Title: Mus musculus Tdp2 (Tyrosyl-DNA phosphodiesterase 2) [Q9JJX7]

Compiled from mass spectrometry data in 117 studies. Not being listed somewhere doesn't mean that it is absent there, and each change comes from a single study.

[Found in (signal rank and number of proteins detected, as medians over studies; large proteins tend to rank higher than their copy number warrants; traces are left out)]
* pluripotent stem cells: no. 1800 of 7000 (1 study)
* mini-oocytes: no. 1900 of 6000 (1 study)
* oocytes: no. 1500 of 3600 (4 studies, 760 to 2400)
* CGR8 cells: no. 2200 of 6000 (1 study)
* neural stem cells: no. 2300 of 6200 (2 studies)
* intestine: no. 1500 of 2600 (1 study)
* full-grown oocytes: no. 1900 of 3800 (2 studies, 1700 to 2000)
* retinal progenitor cells: no. 2300 of 4700 (1 study)
* spermatogonia: no. 2600 of 5900 (2 studies, 1900 to 3200)
* pre-B cells: no. 1900 of 3100 (1 study)
* MII oocytes: no. 2300 of 4200 (2 studies, 2000 to 2600)
* spermatocytes: no. 3100 of 7000 (1 study)
* Th17 cells: no. 3000 of 6000 (1 study)
* morula: no. 2200 of 3300 (1 study)
* T cells: no. 3200 of 6800 (2 studies, 2900 to 3600)
* activated CD4+ T cells: no. 2700 of 4400 (1 study)
* embryonic stem cells: no. 2900 of 5100 (18 studies, middle half 2600 to 3500)
* Hepa 1-6 cells: no. 2800 of 4500 (1 study)
* hematopoietic progenitor cells: no. 3400 of 6600 (1 study)
* immortalized bone marrow-derived macrophages: no. 2700 of 4400 (1 study)
* muscle stem cells: no. 3400 of 6900 (1 study)
* MutuDC cells: no. 3300 of 6400 (1 study)
* late 1-cell embryo: no. 3100 of 5200 (2 studies, 2400 to 3700)
* neuroblastoma tumor: no. 3800 of 8200 (2 studies, 2600 to 5000)
* colon epithelial cells: no. 2900 of 4700 (1 study)
* gastruloids: no. 3000 of 5000 (1 study)
* lung adenocarcinoma cells: no. 3200 of 5500 (1 study)
* pancreatic cancer organoids: no. 3200 of 5100 (1 study)
* CD4+ T cells: no. 3700 of 6900 (2 studies, 3500 to 3900)
* blood progenitor cells: no. 4100 of 8300 (1 study)
* activated B cells: no. 4200 of 7800 (2 studies, 3700 to 4700)
* LLC cells: no. 3600 of 5500 (1 study)
* Th2 cells: no. 4100 of 7200 (2 studies, 3700 to 4600)
* testis: no. 4500 of 8400 (3 studies, 4100 to 5500)
* CD8+ T cells: no. 4100 of 6800 (8 studies, middle half 3100 to 4200)
* round spermatids: no. 3900 of 6100 (2 studies, 3200 to 4600)
* BV-2 cells: no. 3900 of 6100 (2 studies, 3700 to 4000)
* lung fibroblasts: no. 4200 of 7100 (1 study)
* kidney tubules: no. 3800 of 5600 (1 study)
* cytotoxic T cells: no. 4200 of 6800 (3 studies, 4100 to 4600)
* Ba/F3 cells: no. 3900 of 5700 (1 study)
* MIN6 cells: no. 4700 of 8300 (1 study)
* B cells: no. 4300 of 7000 (2 studies, 4200 to 4500)
* γδT17 cells: no. 4200 of 6100 (1 study)
* ML-1 cells: no. 4500 of 7000 (1 study)
* liver: no. 4400 of 6600 (5 studies, 4100 to 5000)
* anterior presomitic mesoderm: no. 4700 of 7500 (1 study)
* jejunum: no. 4800 of 7600 (2 studies, 2900 to 6600)
* lymph node T cells: no. 4600 of 7000 (1 study)
* somites: no. 4700 of 7500 (1 study)
* posterior presomitic mesoderm: no. 4700 of 7400 (1 study)
* mast cells: no. 4500 of 6600 (1 study)
* IMG microglial cells: no. 4900 of 7800 (2 studies, 4700 to 5100)
* spleen: no. 5100 of 8300 (2 studies)
* small intestine: no. 4800 of 6900 (1 study)
* C2C12 cells: no. 5000 of 7200 (1 study)
* B16-F10 cells: no. 5100 of 7400 (1 study)
* thymus: no. 5300 of 8000 (1 study)
* ovary: no. 5400 of 7900 (1 study)
* hepatoma cells: no. 5900 of 8600 (1 study)

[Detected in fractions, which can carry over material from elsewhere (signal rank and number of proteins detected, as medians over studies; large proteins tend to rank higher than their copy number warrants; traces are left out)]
* bone marrow, cytoplasm: no. 2000 of 8000 (1 study)
* embryonic stem cells, chromatin: no. 2200 of 7900 (1 study)

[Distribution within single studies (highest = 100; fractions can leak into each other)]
* late 1-cell embryo 100, MII oocytes 88, 4-cell embryo 67, 8-cell embryo 61, down to blastocyst 37
* fractions of neural stem cells: cytosol 100, whole 74, nucleus 16

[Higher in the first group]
* primary B cells from mouse lymph nodes; activated vs naive: 1.6-fold (n=3)
* B cells purified from lymph nodes of adult C57BL/6 mice; anti-IgM (40 h) vs naive: 1.7-fold (n=3)
* B cells purified from lymph nodes of adult C57BL/6 mice; anti-IgM + anti-CD40 (40 h) vs naive: 2.1-fold (n=3)
* B cells purified from lymph nodes of adult C57BL/6 mice; anti-IgM + anti-CD40 + IL-4 (40 h) vs naive: 2.2-fold (n=3)
* B cells purified from lymph nodes of adult C57BL/6 mice; anti-IgM + IL-4 (40 h) vs naive: 2.1-fold (n=3)
* C2C12 mouse myotubes; T-cadherin siRNA vs control siRNA: 2.2-fold (n=4)
* CD8+ T cells from wild-type mice; CD3/CD28 stimulation for 48 h vs not stimulated, Foxk1 knockout: 2.7-fold (n=4)
* mouse CCE embryonic stem cells; wild-type LSD1 rescue vs Lsd1 knockout: 2.2-fold (n=4)
* mouse CCE embryonic stem cells; catalytic-mutant LSD1 (A540E/K662A) rescue vs Lsd1 knockout: 2.1-fold (n=4)
* hippocampus of 10-week-old male mice; CMTR1 conditional knockout (Emx1-Cre) vs wild type: 1.4-fold (n=4)
* sorted male germ cells from mouse testis; round spermatids vs late diplotene spermatocytes: 2-fold (n=3)

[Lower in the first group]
* splenic CD23+ B cells from mice, purified and stimulated in vitro; TLR9 ligand added vs none, in wild-type B cells stimulated with anti-IgM and anti-CD40: 1.5-fold (n=4)
* splenic CD23+ B cells from mice, purified and stimulated in vitro; TLR9 ligand added vs none, in Rock1 knockout B cells stimulated with anti-IgM and anti-CD40: 1.6-fold (n=4)
* cytoplasmic fraction of bone marrow cells from INR leukemic mice co-cultured with bone marrow endothelial cells; Compound 27 Elovl1 inhibitor (5 days) vs vehicle: 1.7-fold (n=3)
* mouse embryonic fibroblasts and early iPSC colonies during reprogramming with Yamanaka factors; CYLD-deficient vs wild-type, day 3 of reprogramming: 1.6-fold (n=3)
* mouse E14Tg2a embryonic stem cells; serum/LIF steady state vs 2iL ground state: 1.8-fold (n=3)
* mouse E14Tg2a embryonic stem cells; epiblast-like stem cells (72 h) vs 2iL ground state: 1.8-fold (n=3)
* mouse E14Tg2a embryonic stem cells; 2iL to serum/LIF for 3 days vs 2iL: 3.1-fold (n=3)
* mouse E14Tg2a embryonic stem cells; 2iL to serum/LIF for 7 days vs 2iL: 1.9-fold (n=3)
* mouse EPP2 pancreatic cancer cells with doxycycline-induced Cas9; Ctu1 knockout vs control, both with 50 nM rapamycin: 1.5-fold (n=5)
* mouse EPP2 pancreatic cancer cells with doxycycline-induced Cas9; Elp3 knockout vs control, both with 50 nM rapamycin: 1.6-fold (n=5)
* mouse EPP2 pancreatic cancer cells with doxycycline-induced Cas9; 50 nM rapamycin (40 h) vs DMSO in Ctu1 knockout cells: 1.6-fold (n=5)
* mouse EPP2 pancreatic cancer cells with doxycycline-induced Cas9; 50 nM rapamycin (40 h) vs DMSO in Elp3 knockout cells: 1.5-fold (n=5)
* immortalized bone-marrow-derived macrophages from mice; transfected Kdo2-lipid A (1 ng/mL, 24 h) vs untreated: quantified only in Untreated (n=3)
* cultured primary mouse mast cells; IgE and IL-33 vs untreated: 1.8-fold (n=4)
* cultured primary mouse mast cells; IL-4 and IL-33 vs untreated: 2.3-fold (n=4)
* cultured primary mouse mast cells; IgE, IL-4 and IL-33 vs untreated: 2.3-fold (n=4)
* primary hepatocytes isolated from liver of adult male C57BL/6NTac mice and 2D-cultured vs liver of adult male C57BL/6NTac mice; 24 h 2D culture of primary hepatocytes vs whole liver: quantified only in Liver (n=8)
* right ventricle of mice; Pkp2 conditional knockout vs control: 1.6-fold (n=5)
* sorted male germ cells from mouse testis; early pachytene vs zygotene spermatocytes: 2.5-fold (n=3)
* spleen of C57BL/6J mice; 4 weeks vs 1 week of age: 1.5-fold (n=10)

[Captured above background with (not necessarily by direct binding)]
* streptavidin pull-downs of biotinylated proteins from cortex of adult mice with astrocyte-specific AAV expression; astrocyte TurboID pull-down vs tdTomato control pull-down, both PBS-injected: quantified only in TurboID PBS (n=3)
* streptavidin pull-downs of biotinylated proteins from cortex of adult mice with astrocyte-specific AAV expression; astrocyte TurboID pull-down vs tdTomato control pull-down, both LPS-injected: quantified only in TurboID LPS (n=3)
* anti-HA pull-downs from mouse B3 pre-B cells; HA-IKZF1 wild-type pull-down vs control cells pull-down: 28-fold (n=3)
* streptavidin pull-downs from mouse embryonic stem cells expressing a p300 proximity-labelling fusion; biotin-labelled p300 proximity pull-down vs no-biotin control: quantified only in Plus biotin (n=6)
* streptavidin pull-downs from mouse embryonic stem cells; mTurbo-RBM7 (10 min biotin) vs untagged cells (10 min biotin): quantified only in RBM7 10 min (n=3)
* streptavidin pull-downs from mouse gastruloids expressing a p300 proximity-labelling fusion; biotin-labelled p300 proximity pull-down vs no-biotin control: quantified only in Plus biotin (n=3)
* streptavidin pull-downs of biotinylated proteins from S-phase synchronized mouse NIH3T3 cells; MCM2-TurboID pull-down vs control: quantified only in MCM2 (n=2)
* streptavidin pull-downs of biotinylated proteins from S-phase synchronized mouse NIH3T3 cells; POLE3-TurboID pull-down vs control: quantified only in POLE3 (n=2)
* streptavidin pull-downs of biotinylated proteins from S-phase synchronized mouse NIH3T3 cells; POLE4-TurboID pull-down vs control: quantified only in POLE4 (n=2)
* streptavidin pull-downs from somatosensory cortex of Tlx3-Cre mice (layer 5 IT neurons); PSD-targeted TurboID vs no TurboID: quantified only in Tlx3 PSD (n=2)
* streptavidin pull-downs from somatosensory cortex of Sim1-Cre mice (layer 5 PT neurons); PSD-targeted TurboID vs no TurboID: quantified only in Sim1 PSD (n=2)

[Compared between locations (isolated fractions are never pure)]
* FACS-sorted cells from mouse embryonic stem cell-derived gastruloids; RFP-positive vs reporter-negative cells: 1.6-fold lower (n=3)
* mouse neural stem cells; nucleus vs whole cell input: 4.4-fold lower (n=4)
* mouse neural stem cells; nucleus vs cytosol: 6.1-fold lower (n=4)